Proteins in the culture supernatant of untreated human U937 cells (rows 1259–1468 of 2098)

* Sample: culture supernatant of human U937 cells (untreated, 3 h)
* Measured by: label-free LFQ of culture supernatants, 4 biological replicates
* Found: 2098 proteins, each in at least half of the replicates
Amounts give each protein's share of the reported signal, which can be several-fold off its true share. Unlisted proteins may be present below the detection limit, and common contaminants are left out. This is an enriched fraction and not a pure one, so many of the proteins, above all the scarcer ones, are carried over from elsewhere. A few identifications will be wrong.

1259. PTRHD1 Putative peptidyl-tRNA hydrolase PTRHD1 [49 ppm]
1260. NIF3L1 NIF3-like protein 1 [49 ppm, known location: cytoplasm and nucleus]
1261. HDGFL2 Hepatoma-derived growth factor-related protein 2 [49 ppm, known location: nucleus and cytoplasm]
1262. KPNA4 Importin subunit alpha-3 [49 ppm, known location: cytoplasm and nucleus]
1263. UBE2G1 Ubiquitin-conjugating enzyme E2 G1 [49 ppm]
1264. HIBCH 3-hydroxyisobutyryl-CoA hydrolase, mitochondrial [49 ppm, known location: mitochondrion]
1265. HGS Hepatocyte growth factor-regulated tyrosine kinase substrate [49 ppm, known location: cytoplasm and early endosome membrane]
1266. RNMT mRNA cap guanine-N(7) methyltransferase [49 ppm, known location: nucleus]
1267. CAB39 Calcium-binding protein 39 [49 ppm, known location: cytoplasm]
1268. RPS29 Small ribosomal subunit protein uS14 [49 ppm, known location: cytoplasm and cytosol]
1269. ABCF2 ATP-binding cassette sub-family F member 2 [49 ppm]
1270. MSH6 DNA mismatch repair protein Msh6 [49 ppm, known location: nucleus and chromosome]
1271. PACSIN2 Protein kinase C and casein kinase substrate in neurons protein 2 [48 ppm, known location: cytoplasm and cytoskeleton]
1272. GCLC Glutamate--cysteine ligase catalytic subunit [48 ppm]
1273. RTF1 RNA polymerase-associated protein RTF1 homolog [48 ppm, known location: nucleus and nucleoplasm]
1274. MYO1F Unconventional myosin-If [47 ppm]
1275. ATXN10 Ataxin-10 [47 ppm, known location: cytoplasm and perinuclear region]
1276. UCK2 Uridine-cytidine kinase 2 [47 ppm]
1277. ME2 NAD-dependent malic enzyme, mitochondrial [47 ppm, known location: mitochondrion]
1278. ARHGAP4 Rho GTPase-activating protein 4 [47 ppm, known location: cytoplasm]
1279. TCOF1 Treacle protein [47 ppm, known location: nucleus and nucleolus]
1280. GTF2F2 General transcription factor IIF subunit 2 [47 ppm, known location: nucleus]
1281. MYCBP c-Myc-binding protein [47 ppm, known location: cytoplasm and nucleus]
1282. ZNF428 Zinc finger protein 428 [46 ppm]
1283. USP24 Ubiquitin carboxyl-terminal hydrolase 24 [46 ppm]
1284. EEF1E1 Eukaryotic translation elongation factor 1 epsilon-1 [46 ppm, known location: cytoplasm and cytosol]
1285. PIK3CD Phosphatidylinositol 4,5-bisphosphate 3-kinase catalytic subunit delta isoform [46 ppm, known location: cytoplasm]
1286. NUCKS1 Nuclear ubiquitous casein and cyclin-dependent kinase substrate 1 [46 ppm, known location: nucleus and chromosome]
1287. SRP72 Signal recognition particle subunit SRP72 [46 ppm, known location: cytoplasm and endoplasmic reticulum]
1288. GPX4 Phospholipid hydroperoxide glutathione peroxidase GPX4 [46 ppm, known location: mitochondrion and cytoplasm]
1289. BTF3L4 Transcription factor BTF3 homolog 4 [46 ppm]
1290. CNPY3 Protein canopy homolog 3 [45 ppm, known location: endoplasmic reticulum]
1291. ERCC6L DNA excision repair protein ERCC-6-like [45 ppm, known location: chromosome and centromere]
1292. CRYBG1 Beta/gamma crystallin domain-containing protein 1 [45 ppm]
1293. CFD Complement factor D [45 ppm, known location: secreted]
1294. CCDC12 Coiled-coil domain-containing protein 12 [45 ppm]
1295. SUMO3 Small ubiquitin-related modifier 3 [45 ppm, known location: cytoplasm and nucleus]
1296. PRDX3 Thioredoxin-dependent peroxide reductase, mitochondrial [45 ppm, known location: mitochondrion and cytoplasm]
1297. PPP1CC Serine/threonine-protein phosphatase PP1-gamma catalytic subunit [45 ppm, known location: cytoplasm and nucleus]
1298. HK2 Hexokinase-2 [44 ppm, known location: mitochondrion and cytoplasm]
1299. MYCBP2 E3 ubiquitin-protein ligase MYCBP2 [44 ppm, known location: nucleus and cell projection]
1300. GYS1 Glycogen [starch] synthase, muscle [44 ppm]
1301. ARHGEF6 Rho guanine nucleotide exchange factor 6 [44 ppm, known location: cell projection and lamellipodium]
1302. TP53RK EKC/KEOPS complex subunit TP53RK [44 ppm, known location: cytoplasm and nucleus]
1303. RALY RNA-binding protein Raly [44 ppm, known location: nucleus]
1304. TIMM13 Mitochondrial import inner membrane translocase subunit Tim13 [44 ppm, known location: mitochondrion]
1305. ATG7 Ubiquitin-like modifier-activating enzyme ATG7 [44 ppm, known location: cytoplasm and preautophagosomal structure]
1306. PITHD1 PITH domain-containing protein 1 [44 ppm, known location: cytoplasm]
1307. RNASEH2B Ribonuclease H2 subunit B [44 ppm, known location: nucleus]
1308. AP1M1 AP-1 complex subunit mu-1 [44 ppm, known location: Golgi and cytoplasmic vesicle]
1309. CRK Adapter molecule crk [44 ppm, known location: cytoplasm and cell membrane]
1310. DIABLO Diablo IAP-binding mitochondrial protein [44 ppm, known location: mitochondrion and cytoplasm]
1311. CWC15 Spliceosome-associated protein CWC15 homolog [44 ppm, known location: nucleus]
1312. HNRNPAB Heterogeneous nuclear ribonucleoprotein A/B [44 ppm, known location: nucleus and cytoplasm]
1313. NANP N-acylneuraminate-9-phosphatase [44 ppm]
1314. STAU1 Double-stranded RNA-binding protein Staufen homolog 1 [44 ppm, known location: cytoplasm and rough endoplasmic reticulum]
1315. MTA2 Metastasis-associated protein MTA2 [43 ppm, known location: nucleus]
1316. LBR Delta(14)-sterol reductase LBR [43 ppm, known location: nucleus and endoplasmic reticulum]
1317. DDX20 Probable ATP-dependent RNA helicase DDX20 [43 ppm, known location: cytoplasm and nucleus]
1318. HGH1 Protein HGH1 homolog [43 ppm]
1319. AGRN Agrin [43 ppm, known location: secreted and extracellular space]
1320. PCID2 PCI domain-containing protein 2 [43 ppm, known location: cytoplasm and nucleus]
1321. CCDC6 Coiled-coil domain-containing protein 6 [43 ppm, known location: cytoplasm and cytoskeleton]
1322. EIF2B5 Translation initiation factor eIF2B subunit epsilon [43 ppm, known location: cytoplasm and cytosol]
1323. GRWD1 Glutamate-rich WD repeat-containing protein 1 [43 ppm, known location: nucleus and nucleolus]
1324. ECH1 Delta(3,5)-Delta(2,4)-dienoyl-CoA isomerase, mitochondrial [42 ppm, known location: mitochondrion and peroxisome]
1325. KIF15 Kinesin-like protein KIF15 [42 ppm, known location: cytoplasm and cytoskeleton]
1326. LZIC Protein LZIC [42 ppm]
1327. HEXA Beta-hexosaminidase subunit alpha [42 ppm, known location: lysosome]
1328. PSMG2 Proteasome assembly chaperone 2 [42 ppm, known location: nucleus]
1329. LAIR1 Leukocyte-associated immunoglobulin-like receptor 1 [42 ppm, known location: cell membrane]
1330. ACBD3 Golgi resident protein GCP60 [42 ppm, known location: Golgi and mitochondrion]
1331. ARPC5L Actin-related protein 2/3 complex subunit 5-like protein [42 ppm, known location: cytoplasm and cytoskeleton]
1332. EML4 Echinoderm microtubule-associated protein-like 4 [42 ppm, known location: cytoplasm and cytoskeleton]
1333. MAPRE2 Microtubule-associated protein RP/EB family member 2 [42 ppm, known location: cytoplasm and cytoskeleton]
1334. CDC5L Cell division cycle 5-like protein [41 ppm, known location: nucleus and cytoplasm]
1335. AK6 Adenylate kinase isoenzyme 6 [41 ppm, known location: cytoplasm and nucleus]
1336. CTSA Lysosomal protective protein [41 ppm, known location: lysosome]
1337. NUDCD3 NudC domain-containing protein 3 [41 ppm]
1338. NCAPG Condensin complex subunit 3 [41 ppm, known location: nucleus and cytoplasm]
1339. COPS6 COP9 signalosome complex subunit 6 [41 ppm, known location: nucleus and cytoplasm]
1340. UBE2S Ubiquitin-conjugating enzyme E2 S [41 ppm]
1341. STK10 Serine/threonine-protein kinase 10 [41 ppm, known location: cell membrane]
1342. NUDCD2 NudC domain-containing protein 2 [41 ppm, known location: chromosome and centromere]
1343. HNRNPH3 Heterogeneous nuclear ribonucleoprotein H3 [41 ppm, known location: nucleus]
1344. ARF4 ADP-ribosylation factor 4 [40 ppm, known location: Golgi and membrane]
1345. PIR Pirin [40 ppm, known location: nucleus and cytoplasm]
1346. PTER N-acetyltaurine hydrolase [40 ppm, known location: cytoplasm and cytosol]
1347. AP2M1 AP-2 complex subunit mu [40 ppm, known location: cell membrane and membrane]
1348. BCAP31 B-cell receptor-associated protein 31 [40 ppm, known location: endoplasmic reticulum]
1349. SNX27 Sorting nexin-27 [40 ppm, known location: early endosome membrane and cytoplasm]
1350. PNN Pinin [40 ppm, known location: nucleus and cell junction]
1351. FN1 Fibronectin [40 ppm, known location: secreted and extracellular space]
1352. PPIL4 Peptidyl-prolyl cis-trans isomerase-like 4 [40 ppm, known location: nucleus]
1353. PRCP Lysosomal Pro-X carboxypeptidase [40 ppm, known location: lysosome]
1354. PLCG1 1-phosphatidylinositol 4,5-bisphosphate phosphodiesterase gamma-1 [40 ppm, known location: cell projection and lamellipodium]
1355. MANF Mesencephalic astrocyte-derived neurotrophic factor [40 ppm, known location: secreted and endoplasmic reticulum]
1356. PSMB3 Proteasome subunit beta type-3 [39 ppm, known location: cytoplasm and nucleus]
1357. LYAR Cell growth-regulating nucleolar protein [39 ppm, known location: nucleus and nucleolus]
1358. SH3GL1 Endophilin-A2 [39 ppm, known location: cytoplasm and early endosome membrane]
1359. TOP2A DNA topoisomerase 2-alpha [39 ppm, known location: cytoplasm and nucleus]
1360. EWSR1 RNA-binding protein EWS [39 ppm, known location: nucleus and cytoplasm]
1361. MRTO4 mRNA turnover protein 4 homolog [39 ppm, known location: nucleus and nucleolus]
1362. ASMTL Probable bifunctional dTTP/UTP pyrophosphatase/methyltransferase protein [39 ppm]
1363. ABI1 Abl interactor 1 [39 ppm, known location: cytoplasm and nucleus]
1364. MAD2L1 Mitotic spindle assembly checkpoint protein MAD2A [38 ppm, known location: nucleus and chromosome]
1365. ISG15 Ubiquitin-like protein ISG15 [38 ppm, known location: cytoplasm and secreted]
1366. DNAJA1 DnaJ homolog subfamily A member 1 [38 ppm, known location: membrane and cytoplasm]
1367. COPS7B COP9 signalosome complex subunit 7b [38 ppm, known location: cytoplasm and nucleus]
1368. EIF4G2 Eukaryotic translation initiation factor 4 gamma 2 [38 ppm]
1369. CAPNS1 Calpain small subunit 1 [38 ppm, known location: cytoplasm and cell membrane]
1370. ZRANB2 Zinc finger Ran-binding domain-containing protein 2 [38 ppm, known location: nucleus]
1371. GAMT Guanidinoacetate N-methyltransferase [38 ppm]
1372. DNASE2 Deoxyribonuclease-2-alpha [38 ppm, known location: lysosome]
1373. TIMM8B Mitochondrial import inner membrane translocase subunit Tim8 B [38 ppm, known location: mitochondrion]
1374. DTD1 D-aminoacyl-tRNA deacylase 1 [38 ppm, known location: nucleus and cytoplasm]
1375. RABGGTA Geranylgeranyl transferase type-2 subunit alpha [38 ppm]
1376. PTPN7 Tyrosine-protein phosphatase non-receptor type 7 [37 ppm, known location: cytoplasm and cytoskeleton]
1377. SRP54 Signal recognition particle subunit SRP54 [37 ppm, known location: nucleus and cytoplasm]
1378. DNAJA2 DnaJ homolog subfamily A member 2 [37 ppm, known location: membrane]
1379. STAT5B Signal transducer and activator of transcription 5B [37 ppm, known location: cytoplasm and nucleus]
1380. SQSTM1 Sequestosome-1 [37 ppm, known location: cytoplasmic vesicle and autophagosome]
1381. DPY30 Protein dpy-30 homolog [36 ppm, known location: nucleus and Golgi]
1382. UBE2Q1 Ubiquitin-conjugating enzyme E2 Q1 [36 ppm, known location: nucleus and cell projection]
1383. BAG6 Large proline-rich protein BAG6 [36 ppm, known location: cytoplasm and cytosol]
1384. MPST 3-mercaptopyruvate sulfurtransferase [36 ppm, known location: cytoplasm and mitochondrion]
1385. ARRB2 Beta-arrestin-2 [36 ppm, known location: cytoplasm and nucleus]
1386. H1-10 Histone H1.10 [36 ppm, known location: nucleus and chromosome]
1387. EIF4A2 Eukaryotic initiation factor 4A-II [36 ppm]
1388. MMS19 MMS19 nucleotide excision repair protein homolog [36 ppm, known location: nucleus and cytoplasm]
1389. UBR7 Putative E3 ubiquitin-protein ligase UBR7 [36 ppm]
1390. SRP68 Signal recognition particle subunit SRP68 [36 ppm, known location: cytoplasm and nucleus]
1391. IPO4 Importin-4 [36 ppm, known location: cytoplasm and nucleus]
1392. ZFAND6 AN1-type zinc finger protein 6 [35 ppm, known location: cytoplasm]
1393. HSPBP1 Hsp70-binding protein 1 [35 ppm]
1394. ATOX1 Copper transport protein ATOX1 [35 ppm]
1395. ATP1A1 Sodium/potassium-transporting ATPase subunit alpha-1 [35 ppm, known location: cell membrane and basolateral cell membrane]
1396. GLA Alpha-galactosidase A [35 ppm, known location: lysosome]
1397. PAFAH1B2 Platelet-activating factor acetylhydrolase IB subunit alpha2 [35 ppm, known location: cytoplasm]
1398. FHL3 Four and a half LIM domains protein 3 [35 ppm, known location: nucleus and cytoplasm]
1399. STAU2 Double-stranded RNA-binding protein Staufen homolog 2 [35 ppm, known location: cytoplasm and nucleus]
1400. OARD1 ADP-ribose glycohydrolase OARD1 [35 ppm, known location: nucleus and nucleoplasm]
1401. CPSF6 Cleavage and polyadenylation specificity factor subunit 6 [35 ppm, known location: nucleus and nucleoplasm]
1402. TES Testin [35 ppm, known location: cytoplasm and cell junction]
1403. PREPL Prolyl endopeptidase-like [34 ppm, known location: cytoplasm and cytosol]
1404. PMPCB Mitochondrial-processing peptidase subunit beta [34 ppm, known location: mitochondrion]
1405. ALAD Delta-aminolevulinic acid dehydratase [34 ppm, known location: cytoplasm and cytosol]
1406. FAM98A Protein FAM98A [34 ppm]
1407. TYMP Thymidine phosphorylase [34 ppm]
1408. RPAP3 RNA polymerase II-associated protein 3 [34 ppm]
1409. EIPR1 EARP and GARP complex-interacting protein 1 [34 ppm, known location: Golgi]
1410. REXO2 Oligoribonuclease, mitochondrial [33 ppm, known location: mitochondrion and cytoplasm]
1411. MYO18A Unconventional myosin-XVIIIa [33 ppm, known location: Golgi and cytoplasm]
1412. CAPN2 Calpain-2 catalytic subunit [33 ppm, known location: cytoplasm and cell membrane]
1413. TIA1 Cytotoxic granule associated RNA binding protein TIA1 [33 ppm, known location: nucleus and cytoplasm]
1414. SCP2 Sterol carrier protein 2 [33 ppm, known location: peroxisome and cytoplasm]
1415. EIF2B4 Translation initiation factor eIF2B subunit delta [33 ppm, known location: cytoplasm and cytosol]
1416. PSME4 Proteasome activator complex subunit 4 [33 ppm, known location: cytoplasm and cytosol]
1417. PPP2R5D Serine/threonine-protein phosphatase 2A 56 kDa regulatory subunit delta isoform [33 ppm, known location: cytoplasm and nucleus]
1418. PEA15 Astrocytic phosphoprotein PEA-15 [33 ppm, known location: cytoplasm]
1419. ETFA Electron transfer flavoprotein subunit alpha, mitochondrial [33 ppm, known location: mitochondrion]
1420. RBM26 RNA-binding protein 26 [33 ppm]
1421. NOSIP Nitric oxide synthase-interacting protein [33 ppm, known location: cytoplasm and nucleus]
1422. PSME3IP1 PSME3-interacting protein [33 ppm, known location: nucleus]
1423. TARDBP TAR DNA-binding protein 43 [33 ppm, known location: nucleus and cytoplasm]
1424. RAB14 Ras-related protein Rab-14 [33 ppm, known location: recycling endosome and early endosome membrane]
1425. SASH3 SAM and SH3 domain-containing protein 3 [33 ppm]
1426. DNAAF5 Dynein axonemal assembly factor 5 [33 ppm, known location: cytoplasm and dynein axonemal particle]
1427. GLB1 Beta-galactosidase [33 ppm, known location: lysosome and cytoplasm]
1428. EIF2B2 Translation initiation factor eIF2B subunit beta [32 ppm, known location: cytoplasm and cytosol]
1429. DBR1 Lariat debranching enzyme [32 ppm, known location: nucleus]
1430. TRIR Telomerase RNA component interacting RNase [32 ppm]
1431. ECHS1 Enoyl-CoA hydratase, mitochondrial [32 ppm, known location: mitochondrion]
1432. UBL4A Ubiquitin-like protein 4A [32 ppm, known location: cytoplasm and cytosol]
1433. RAB3GAP2 Rab3 GTPase-activating protein non-catalytic subunit [32 ppm, known location: cytoplasm and endoplasmic reticulum]
1434. PDHB Pyruvate dehydrogenase E1 component subunit beta, mitochondrial [32 ppm, known location: mitochondrion]
1435. THUMPD3 tRNA (guanine(6)-N(2))-methyltransferase THUMP3 [32 ppm, known location: cytoplasm]
1436. H2AZ1/H2AZ2 Histone H2A.Z [32 ppm, known location: nucleus and chromosome]
1437. SPAG9 C-Jun-amino-terminal kinase-interacting protein 4 [32 ppm, known location: cytoplasm and perinuclear region]
1438. ADAM10 Disintegrin and metalloproteinase domain-containing protein 10 [32 ppm, known location: cell membrane and Golgi]
1439. LUC7L3 Luc7-like protein 3 [32 ppm, known location: nucleus]
1440. CDK5 Cyclin-dependent kinase 5 [32 ppm, known location: cytoplasm and nucleus]
1441. UBA5 Ubiquitin-like modifier-activating enzyme 5 [32 ppm, known location: cytoplasm and nucleus]
1442. CPSF3 Cleavage and polyadenylation specificity factor subunit 3 [32 ppm, known location: nucleus]
1443. MAGED2 Melanoma-associated antigen D2 [31 ppm]
1444. TUBA1C Tubulin alpha-1C chain [31 ppm, known location: cytoplasm and cytoskeleton]
1445. NSMAF Protein FAN [31 ppm]
1446. NIBAN2 Protein Niban 2 [31 ppm, known location: cytoplasm and cytosol]
1447. EIF4EBP1 Eukaryotic translation initiation factor 4E-binding protein 1 [31 ppm, known location: cytoplasm and nucleus]
1448. GPS1 COP9 signalosome complex subunit 1 [31 ppm, known location: cytoplasm and nucleus]
1449. SNW1 SNW domain-containing protein 1 [31 ppm, known location: nucleus]
1450. CD2BP2 CD2 antigen cytoplasmic tail-binding protein 2 [31 ppm, known location: cytoplasm and nucleus]
1451. CRIP1 Cysteine-rich protein 1 [31 ppm]
1452. PAXX Protein PAXX [31 ppm, known location: nucleus and chromosome]
1453. ZNF706 Zinc finger protein 706 [31 ppm, known location: cytoplasm and nucleus]
1454. ARL3 ADP-ribosylation factor-like protein 3 [31 ppm, known location: Golgi and cytoplasm]
1455. AHCYL1 S-adenosylhomocysteine hydrolase-like protein 1 [31 ppm, known location: endoplasmic reticulum and cytoplasm]
1456. GYG1 Glycogenin-1 [31 ppm, known location: cytoplasm and nucleus]
1457. MTREX Exosome RNA helicase MTR4 [31 ppm, known location: nucleus and nucleoplasm]
1458. KIF4A Chromosome-associated kinesin KIF4A [31 ppm, known location: nucleus and cytoplasm]
1459. SNRNP40 U5 small nuclear ribonucleoprotein 40 kDa protein [31 ppm, known location: nucleus]
1460. MAPKAPK2 MAP kinase-activated protein kinase 2 [30 ppm, known location: cytoplasm and nucleus]
1461. ARPP19 cAMP-regulated phosphoprotein 19 [30 ppm, known location: cytoplasm]
1462. DTYMK Thymidylate kinase [30 ppm]
1463. CYFIP1 Cytoplasmic FMR1-interacting protein 1 [30 ppm, known location: cytoplasm and perinuclear region]
1464. GOT1 Aspartate aminotransferase, cytoplasmic [30 ppm, known location: cytoplasm]
1465. SHPK Sedoheptulokinase [30 ppm, known location: cytoplasm]
1466. RABEPK Rab9 effector protein with kelch motifs [30 ppm, known location: cytoplasm and endosome membrane]
1467. RTF2 Replication termination factor 2 [30 ppm, known location: chromosome]
1468. EHD4 EH domain-containing protein 4 [30 ppm, known location: early endosome membrane and recycling endosome membrane]